**Arabidopsis thaliana IPMS2 – 2-isopropylmalate synthase 2, chloroplastic [Q9C550]**

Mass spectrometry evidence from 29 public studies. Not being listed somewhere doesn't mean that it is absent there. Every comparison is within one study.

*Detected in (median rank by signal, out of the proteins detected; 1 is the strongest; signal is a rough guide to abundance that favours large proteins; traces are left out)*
- cell suspension culture: rank 810 of 4800 (1 study)
- rosette: rank 830 of 4000 (2 studies, 480 to 1200)
- leaf: rank 700 of 2100 (5 studies, 600 to 1400)
- mature pollen: rank 1000 of 3700 (1 study)
- seedling: rank 1400 of 5000 (11 studies, middle half 1000 to 2400)
- seedling (Arabidopsis thaliana with Actinacidiphila cocklensis): rank 1100 of 2400 (1 study)
- shoot: rank 1700 of 6100 (2 studies, 1500 to 2000)
- root: rank 2000 of 7300 (2 studies, 1700 to 2300)
- seedling (Arabidopsis thaliana with Actinacidiphila bryophytorum): rank 1200 of 2400 (1 study)
- whole plant: rank 2500 of 4600 (4 studies, 1000 to 3200)
- seed: rank 4500 of 7800 (1 study)

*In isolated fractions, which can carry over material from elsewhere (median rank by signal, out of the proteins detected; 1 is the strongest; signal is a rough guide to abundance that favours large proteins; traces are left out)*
- cell suspension culture, soluble fraction: rank 660 of 6000 (1 study)

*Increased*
- phosphate vs phosphite — Arabidopsis thaliana suspension cell cultures — 1.8× (n=4)
- 24 h white light vs 0 h (etiolated) — whole seedlings of Arabidopsis thaliana Col-0 grown 3 days in the dark — 1.9× (n=3)
- 48 h white light vs 0 h (etiolated) — whole seedlings of Arabidopsis thaliana Col-0 grown 3 days in the dark — 2.5× (n=3)
- 72 h white light vs 0 h (etiolated) — whole seedlings of Arabidopsis thaliana Col-0 grown 3 days in the dark — 2.7× (n=3)
- 96 h white light vs 0 h (etiolated) — whole seedlings of Arabidopsis thaliana Col-0 grown 3 days in the dark — 3.1× (n=3)
- 48 h phosphate resupply vs continued phosphate starvation — shoots of Arabidopsis thaliana seedlings — 2.1× (n=4)

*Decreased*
- phosphite vs phosphate-starved — Arabidopsis thaliana suspension cell cultures — 1.6× (n=4)
- carbon starvation vs control with carbon — Arabidopsis thaliana Col-0 plants — 5.8× (n=4)
- nitrogen starvation vs control with nitrogen — Arabidopsis thaliana Col-0 plants — 2.8× (n=4)
- carbon starvation vs control with carbon, in atg5 knockout — Arabidopsis thaliana plants — 45× (n=4)
- nitrogen starvation vs control with nitrogen, in atg5 knockout — Arabidopsis thaliana plants — 7× (n=4); this study has 4 more such comparisons

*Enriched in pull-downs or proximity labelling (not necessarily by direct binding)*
- AHA-labelled click enrichment vs no-AHA control — click-enriched newly synthesized proteins from Arabidopsis thaliana seedlings — 2.1× (n=4)